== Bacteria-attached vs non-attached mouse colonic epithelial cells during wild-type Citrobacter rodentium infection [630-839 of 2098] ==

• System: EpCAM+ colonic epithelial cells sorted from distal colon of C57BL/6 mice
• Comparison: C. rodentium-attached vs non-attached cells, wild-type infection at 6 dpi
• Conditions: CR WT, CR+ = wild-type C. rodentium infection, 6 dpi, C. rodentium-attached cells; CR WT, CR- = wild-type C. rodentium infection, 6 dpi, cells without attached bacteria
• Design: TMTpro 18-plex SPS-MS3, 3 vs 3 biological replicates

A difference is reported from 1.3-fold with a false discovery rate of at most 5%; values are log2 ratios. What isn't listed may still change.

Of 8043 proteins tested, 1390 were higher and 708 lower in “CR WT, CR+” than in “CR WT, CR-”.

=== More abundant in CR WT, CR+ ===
gene	protein_name	log2_fold_change
rplA	50S ribosomal protein L1	+3.4
pstS	Phosphate-binding protein PstS	+3.4
pykA	Pyruvate kinase	+3.4
hisA	1-(5-phosphoribosyl)-5-[(5-phosphoribosylamino)methylideneamino] imidazole-4-carboxamide isomerase	+3.4
rpoA	DNA-directed RNA polymerase subunit alpha	+3.4
glmU	Bifunctional protein GlmU	+3.4
ROD_04511	Alkyl hydroperoxide reductase C	+3.4
leuB	3-isopropylmalate dehydrogenase	+3.4
uvrA	UvrABC system protein A	+3.4
atpH	ATP synthase subunit delta	+3.4
rpoB	DNA-directed RNA polymerase subunit beta	+3.4
modA	Molybdate ABC transporter, substrate-binding protein	+3.4
ROD_46291	Putative anti-sigma factor antagonist	+3.4
metG	Methionine--tRNA ligase	+3.4
ompA	Outer membrane protein A	+3.4
pal	Peptidoglycan-associated protein	+3.4
yjbJ	UPF0337 protein YjbJ	+3.4
asnS	Asparagine--tRNA ligase	+3.4
nfnB	Oxygen-insensitive NAD(P)H nitroreductase	+3.4
ROD_48351	Putative nucleotide-binding protein	+3.4
htpG	Chaperone protein HtpG	+3.3
dcp	Dipeptidyl carboxypeptidase II	+3.3
bamA	Outer membrane protein assembly factor BamA	+3.3
typA	50S ribosomal subunit assembly factor BipA	+3.3
osmE	Osmotically inducible lipoprotein E	+3.3
emrA	Multidrug resistance protein A	+3.3
manY	Mannose-specific PTS system EIIC component	+3.3
ilvA	L-threonine dehydratase	+3.3
ROD_42051	Putative rhodanase-like exported protein	+3.3
sbp	Sulfate-binding protein (Sulfate starvation-induced protein 2)	+3.3
ROD_05471	Thioredoxin-like protein	+3.3
rpoE	RNA polymerase sigma factor	+3.3
rplL	50S ribosomal protein L7/L12	+3.3
fabB	3-oxoacyl-[acyl-carrier-protein] synthase I	+3.3
rplF	50S ribosomal protein L6	+3.3
ROD_30121	T3SS component	+3.3
rpsM	30S ribosomal protein S13	+3.3
metN	D-methionine ABC transporter, ATP-binding protein	+3.3
surA	Chaperone SurA	+3.3
pntA	NAD(P) transhydrogenase subunit alpha	+3.3
fepA	Ferrienterobactin TonB-dependent receptor (Enterobactin outer-membrane receptor)	+3.3
mgtA	Magnesium-transporting ATPase, P-type 1	+3.3
phoA	Alkaline phosphatase	+3.3
rplP	50S ribosomal protein L16	+3.3
ROD_10091	Putative 2Fe-2S iron-sulfur cluster binding protein	+3.3
ubiB	Probable protein kinase UbiB	+3.3
dcyD	D-cysteine desulfhydrase	+3.3
eno	Enolase	+3.3
gltX	Glutamate--tRNA ligase	+3.3
glyS	Glycine--tRNA ligase beta subunit	+3.3
ppiD	Peptidyl-prolyl cis-trans isomerase D	+3.3
adhE	Aldehyde-alcohol dehydrogenase	+3.3
secA	Protein translocase subunit SecA	+3.3
dppF	Dipeptide ABC transporter, ATP-binding protein	+3.3
pflB	Formate acetyltransferase	+3.3
ftsH	ATP-dependent zinc metalloprotease FtsH	+3.3
tig	Trigger factor	+3.3
hns	DNA-binding protein	+3.3
ROD_17471	Ferritin-like domain-containing protein	+3.3
frdB	Fumarate reductase iron-sulfur subunit	+3.3
parA	Putative plasmid partitioning protein	+3.3
tauD	Alpha-ketoglutarate-dependent taurine dioxygenase	+3.3
escD	T3SS structural protein EscD	+3.3
rpmA	50S ribosomal protein L27	+3.3
engA	GTPase Der	+3.3
ROD_13291	Putative phosphatase	+3.3
rplJ	50S ribosomal protein L10	+3.3
nuoI	NADH-quinone oxidoreductase subunit I	+3.3
ispH	4-hydroxy-3-methylbut-2-enyl diphosphate reductase	+3.3
hupA	DNA-binding protein HU-alpha	+3.3
lolA	Outer-membrane lipoprotein carrier protein	+3.3
ilvG	Acetolactate synthase	+3.3
bcp	Thioredoxin peroxidase	+3.3
pntB	NAD(P) transhydrogenase subunit beta	+3.3
panC	Pantothenate synthetase	+3.3
cydA	Cytochrome d ubiquinol oxidase subunit 1	+3.3
ROD_31501	Putative exported protein	+3.3
ROD_46831	Putative phospholipid-binding protein	+3.3
rpsE	30S ribosomal protein S5	+3.3
sdhB	Succinate dehydrogenase iron-sulfur subunit	+3.3
gltI	Glutamate/aspartate ABC transporter,substrate-binding protein	+3.3
leuA	2-isopropylmalate synthase	+3.3
thrC	Threonine synthase	+3.3
metL	Bifunctional aspartokinase/homoserine dehydrogenase	+3.3
cesT	T3SS chaperone CesT	+3.3
fbp	Fructose-1,6-bisphosphatase class 1	+3.3
sodA	Superoxide dismutase	+3.3
fis	DNA-binding protein Fis	+3.3
uspA	Universal stress protein	+3.3
skp	Chaperone protein Skp	+3.3
escF	T3SS structural protein EscF	+3.3
aroK	Shikimate kinase 1	+3.3
ROD_11701	UPF0227 protein ROD_11701	+3.3
hslS	Small heat shock protein IbpB	+3.3
rfaS	Lipopolysaccharide core biosynthesis protein RfaS	+3.3
corC	Magnesium and cobalt efflux protein	+3.3
ROD_47072	Hypothetical prophage protein	+3.2
oxyR	Hydrogen peroxide-inducible regulon activator	+3.2
ROD_50501	Putative peptidase	+3.2
rlmN	Dual-specificity RNA methyltransferase RlmN	+3.2
purL	Phosphoribosylformylglycinamidine synthase	+3.2
uspF	Universal stress protein f	+3.2
nrdR	Transcriptional repressor NrdR	+3.2
kdgR	IclR-family transcriptional regulator	+3.2
ROD_06201	ERF1_3 domain-containing protein	+3.2

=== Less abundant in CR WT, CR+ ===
gene	description	log2_fold_change
Rrp1b	Ribosomal RNA processing protein 1 homolog B	-0.7
Emp2	Epithelial membrane protein 2	-0.7
Cenpe	Centromere-associated protein E	-0.7
Card10	Caspase recruitment domain-containing protein 10	-0.7
Pin1	Peptidyl-prolyl cis-trans isomerase NIMA-interacting 1	-0.7
Spout1	28S rRNA (uridine-N(3))-methyltransferase	-0.7
Hmgb2	High mobility group protein B2	-0.7
Tsr1	Pre-rRNA-processing protein TSR1 homolog	-0.7
Anp32e	Acidic leucine-rich nuclear phosphoprotein 32 family member E	-0.7
Ncaph2	Condensin-2 complex subunit H2	-0.7
Repin1	DNA-binding protein REPIN1	-0.7
Sh3gl2	Endophilin-A1	-0.7
Nsun2	RNA cytosine C(5)-methyltransferase NSUN2	-0.7
Grhl2	Grainyhead-like protein 2 homolog	-0.7
Rplp2	Large ribosomal subunit protein P2	-0.7
Nsun5	28S rRNA (cytosine-C(5))-methyltransferase	-0.7
Ncapg2	Condensin-2 complex subunit G2	-0.7
Gipc2	PDZ domain-containing protein GIPC2	-0.7
Ubr7	Putative E3 ubiquitin-protein ligase UBR7	-0.7
Trmt2a	tRNA (uracil-5-)-methyltransferase homolog A	-0.7
Galk1	Galactokinase	-0.7
Sdad1	Protein SDA1 homolog	-0.7
Kri1	Protein KRI1 homolog	-0.7
Chmp3	Charged multivesicular body protein 3	-0.7
Usp5	Ubiquitin carboxyl-terminal hydrolase 5	-0.7
P10404	MLV-related proviral Env polyprotein	-0.7
Ankrd10	Ankyrin repeat domain-containing protein 10	-0.7
Hprt1	Hypoxanthine-guanine phosphoribosyltransferase	-0.7
Snx3	Sorting nexin-3	-0.7
Akr1c13	Aldo-keto reductase family 1 member C13	-0.7
Zfhx3	Zinc finger homeobox protein 3	-0.7
Pus1	Pseudouridylate synthase 1 homolog	-0.7
Hmbox1	Homeobox-containing protein 1	-0.7
Anp32a	Acidic leucine-rich nuclear phosphoprotein 32 family member A	-0.7
Tfb2m	Dimethyladenosine transferase 2, mitochondrial	-0.7
Gss	Glutathione synthetase	-0.7
Polr1b	DNA-directed RNA polymerase I subunit RPA2	-0.7
Aldh16a1	Aldehyde dehydrogenase family 16 member A1	-0.7
Gsdmc3	Gasdermin-C3	-0.7
Pola1	DNA polymerase alpha catalytic subunit	-0.7
Ncl	Nucleolin	-0.7
Trmt112	Multifunctional methyltransferase subunit TRM112-like protein	-0.7
Znf280d	Zinc finger protein 280D	-0.7
Slc27a2	Long-chain fatty acid transport protein 2	-0.7
Cotl1	Coactosin-like protein	-0.7
Noa1	Nitric oxide-associated protein 1	-0.7
Mdc1	Mediator of DNA damage checkpoint protein 1	-0.7
Tmem70	Transmembrane protein 70, mitochondrial	-0.7
Dnajc9	DnaJ homolog subfamily C member 9	-0.7
Kif14	Kinesin-like protein KIF14	-0.7
Pgls	6-phosphogluconolactonase	-0.7
Surf6	Surfeit locus protein 6	-0.7
Usp4	Ubiquitin carboxyl-terminal hydrolase 4	-0.7
Rpl12	Large ribosomal subunit protein uL11	-0.7
Aco1	Cytoplasmic aconitate hydratase	-0.7
Exosc1	Exosome complex component CSL4	-0.7
Coq2	4-hydroxybenzoate polyprenyltransferase, mitochondrial	-0.7
Polr1e	DNA-directed RNA polymerase I subunit RPA49	-0.7
Parp3	Protein mono-ADP-ribosyltransferase PARP3	-0.7
Mtpn	Myotrophin	-0.7
Yes1	Tyrosine-protein kinase Yes	-0.7
Eif1b	Eukaryotic translation initiation factor 1b	-0.7
Txn	Thioredoxin	-0.7
Q3TTL0	Uncharacterized protein C3orf38 homolog	-0.7
Hspa4l	Heat shock 70 kDa protein 4L	-0.7
Ubqln4	Ubiquilin-4	-0.7
Ciapin1	Anamorsin	-0.7
Pno1	RNA-binding protein PNO1	-0.7
Pnp	Purine nucleoside phosphorylase	-0.7
Cpe	Carboxypeptidase E	-0.7
Unc119	Protein unc-119 homolog A	-0.7
Czib	CXXC motif containing zinc binding protein	-0.7
Nucks1	Nuclear ubiquitous casein and cyclin-dependent kinase substrate 1	-0.7
Znf24	Zinc finger protein 24	-0.7
Nkrf	NF-kappa-B-repressing factor	-0.7
Dnttip2	Deoxynucleotidyltransferase terminal-interacting protein 2	-0.7
Rai1	Retinoic acid-induced protein 1	-0.7
Sarnp	SAP domain-containing ribonucleoprotein	-0.7
Camk2b	Calcium/calmodulin-dependent protein kinase type II subunit beta	-0.7
Wdr1	WD repeat-containing protein 1	-0.7
Dnmt3a	DNA (cytosine-5)-methyltransferase 3A	-0.7
Eif6	Eukaryotic translation initiation factor 6	-0.7
Chtf18	Chromosome transmission fidelity protein 18 homolog	-0.7
Tmem242	Transmembrane protein 242	-0.7
Chmp2b	Charged multivesicular body protein 2b	-0.7
Ppm1k	Protein phosphatase Mn(2+)-dependent 1K	-0.7
Rrp8	Ribosomal RNA-processing protein 8	-0.7
Aacs	Acetoacetyl-CoA synthetase	-0.7
Glod5	Glyoxalase domain-containing protein 5	-0.7
Ube2l3	Ubiquitin-conjugating enzyme E2 L3	-0.7
Mpi	Mannose-6-phosphate isomerase	-0.7
Gpx2	Glutathione peroxidase 2	-0.7
Adss2	Adenylosuccinate synthetase isozyme 2	-0.7
Exosc7	Exosome complex exonuclease RRP42	-0.7
Dnaaf5	Dynein axonemal assembly factor 5	-0.7
Ankrd54	Ankyrin repeat domain-containing protein 54	-0.7
Prep	Prolyl endopeptidase	-0.7
Serpinb6	Serpin B6	-0.7
Gtf2i	General transcription factor II-I	-0.7
Adsl	Adenylosuccinate lyase	-0.7
Pbdc1	Protein PBDC1	-0.6
Hmgn2	Non-histone chromosomal protein HMG-17	-0.6
Scmh1	Polycomb protein SCMH1	-0.6
Ywhaq	14-3-3 protein theta	-0.6
Tcf12	Transcription factor 12	-0.6